TG 14:0_16:0_20:4

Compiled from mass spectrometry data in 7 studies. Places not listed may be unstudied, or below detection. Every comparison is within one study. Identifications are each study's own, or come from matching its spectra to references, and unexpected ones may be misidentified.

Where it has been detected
• blood plasma (Mus musculus)  2 studies
• U2OS cells (Homo sapiens)  1 study
• blood plasma (Homo sapiens)  1 study
• retina (Mus musculus)  1 study
• CD8+ T cells (Mus musculus)  1 study

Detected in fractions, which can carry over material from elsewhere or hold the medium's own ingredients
• blood plasma, lipoprotein fractions (Mus musculus)  1 study

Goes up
• phosphoethanolamine (3 days) vs control medium [activated OT-I CD8+ T cells from mice expanded in culture]: 1.8× (n=5)
• dimerizer (8 h) vs untreated [human U2OS osteosarcoma cells expressing Dmr-PERK]: 2.2× (n=3)
• dimerizer (24 h) vs untreated [human U2OS osteosarcoma cells expressing Dmr-PERK]: 3.8× (n=3)